# LOC123121237 (UBC core domain-containing protein), Triticum aestivum

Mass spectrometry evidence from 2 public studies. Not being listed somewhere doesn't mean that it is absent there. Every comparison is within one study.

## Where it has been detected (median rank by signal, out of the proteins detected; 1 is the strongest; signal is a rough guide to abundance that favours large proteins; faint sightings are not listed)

• leaf	#1900 of 4100 (1 study)
• root	#3000 of 6100 (1 study)

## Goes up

• drought (20% PEG-6000, 8 days) vs control [leaves of hydroponically grown wheat seedlings (cultivar Leningradskaya 6)]: 1.5x (n=3)